== DG 16:2_18:2 ==

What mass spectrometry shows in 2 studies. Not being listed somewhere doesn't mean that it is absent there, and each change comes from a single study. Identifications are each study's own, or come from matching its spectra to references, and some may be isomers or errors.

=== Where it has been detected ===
• liver (Mus musculus) — 2 studies
• brown adipose tissue (Mus musculus) — 1 study
• liver tumor (Mus musculus) — 1 study